Saccharomyces cerevisiae LHS1 Heat shock protein 70 homolog LHS1

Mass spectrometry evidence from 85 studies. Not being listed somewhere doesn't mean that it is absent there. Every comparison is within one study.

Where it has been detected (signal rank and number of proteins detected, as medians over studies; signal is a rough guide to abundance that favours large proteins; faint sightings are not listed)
- meiotic cells: #810 of 2600 (1 study)
- cultured cells: #990 of 3200 (74 studies, middle half 760 to 1300)
- colonies: #1500 of 2500 (1 study)

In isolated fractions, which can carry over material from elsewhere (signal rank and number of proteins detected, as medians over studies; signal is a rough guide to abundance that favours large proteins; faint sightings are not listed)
- cultured cells, ER membranes, Rtn1 immunoisolation: #39 of 1600 (1 study)
- cultured cells, vacuoles: #69 of 1200 (3 studies, 64 to 140)
- cultured cells, nucleus: #290 of 3400 (1 study)
- cultured cells, crude membranes: #330 of 3500 (1 study)
- cultured cells, 6,000 g pellet: #520 of 4000 (1 study)
- cultured cells, 3,000 g pellet: #640 of 3900 (1 study)
- cultured cells, mitochondria: #580 of 2900 (2 studies, 400 to 760)
- cultured cells, 1,000 g pellet: #690 of 3900 (1 study)
- cultured cells, 12,000 g pellet: #850 of 3600 (1 study)

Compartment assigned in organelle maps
- endoplasmic reticulum: yeast cells

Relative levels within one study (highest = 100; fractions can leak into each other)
- fractions of cultured cells: ER membranes, Rtn1 immunoisolation 100, crude membranes 11, whole 8, carbonate-washed membranes 3
- fractions of cultured cells: 6,000 g pellet 100, 3,000 g pellet 91, 1,000 g pellet 73, 12,000 g pellet 38, down to cytosol 1

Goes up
- wild-type Saccharomyces cerevisiae cells grown in SCD medium; tunicamycin (4 h) vs untreated: 3.4× (n=4)
- wild-type Saccharomyces cerevisiae cells grown in SCD medium; tunicamycin (2 h) vs untreated: 2× (n=4)
- wild-type Saccharomyces cerevisiae cells grown in SCD medium; tunicamycin (4 h) vs untreated, in rpn4 deletion cells: 2× (n=4)
- soluble fraction of Saccharomyces cerevisiae cultures; 42 °C for 30 min then recovery at 25 °C vs 25 °C: 1.9× (n=3)
- Saccharomyces cerevisiae cells; 37 °C for 60 min vs 25 °C, Hsf1-depleted Msn2/4-deleted cells: 2.6× (n=3)
- Saccharomyces cerevisiae BY4741 cells grown in YPD; 41°C for 4 h vs 25°C, in wild-type: 2× (n=3)
- whole-cell homogenate of Saccharomyces cerevisiae (strain SSY122) cells grown in SCD medium; 8 mM DTT (2 h) vs untreated: 2.3× (n=3)
- whole-cell homogenate of Saccharomyces cerevisiae (strain SSY122) cells grown in SCD medium; 2 ug/ml tunicamycin (3 h) vs untreated: 2.8× (n=3)

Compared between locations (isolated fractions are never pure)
- Saccharomyces cerevisiae cells expressing Elo3 bait grown in SCD complete medium; Elo3-isolated ER membranes vs whole cell lysate: 1.4× lower (n=3)
- Saccharomyces cerevisiae cells expressing Rtn1 bait grown in SCD complete medium; Rtn1-isolated ER membranes vs whole cell lysate: 2× lower (n=3)